# Actin binding LIM protein family, member 3 (Ablim3), Rattus norvegicus

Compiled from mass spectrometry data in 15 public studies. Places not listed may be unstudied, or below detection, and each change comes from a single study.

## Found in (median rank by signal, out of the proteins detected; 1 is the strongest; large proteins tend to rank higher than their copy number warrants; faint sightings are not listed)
- cerebellum molecular layer [no. 2100 of 5100 (1 study)]
- heart [no. 2700 of 5500 (4 studies, 2100 to 2800)]
- brain [no. 3500 of 6100 (2 studies, 2300 to 4800)]
- lung [no. 4000 of 7600 (2 studies, 2300 to 5700)]
- frontal cortex [no. 4200 of 6700 (1 study)]
- hippocampus [no. 5000 of 8500 (2 studies, 4900 to 5100)]

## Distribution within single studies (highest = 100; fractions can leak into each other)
- fractions of INS-1E cells: nucleus 100, whole 7, cytoplasm 7

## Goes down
- Tbx18 transduction vs GFP transduction [neonatal rat ventricular myocytes in culture]: 1.8-fold (n=5)

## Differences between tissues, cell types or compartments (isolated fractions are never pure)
- nucleus vs total lysate [Rattus norvegicus INS-1E cells]: 13-fold higher (n=3)
- lung vs kidney [Rattus norvegicus]: 3.2-fold higher (n=4)

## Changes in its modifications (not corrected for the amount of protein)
- S407 phosphorylation (F1M8U2): DNP vs untreated [differentiated rat L6 myotubes]: 2.3-fold lower (n=4)
- S408 phosphorylation (F1M8U2): DNP vs untreated [differentiated rat L6 myotubes]: 2.3-fold lower (n=4)
- S412 phosphorylation (F1M8U2): DNP vs untreated [differentiated rat L6 myotubes]: 3.4-fold higher (n=4)
- S412 phosphorylation (F1M8U2): aripiprazole vs untreated [differentiated rat L6 myotubes]: 1.9-fold higher (n=4)
- S412 phosphorylation (F1M8U2): TPA vs untreated [differentiated rat L6 myotubes]: 1.8-fold lower (n=3)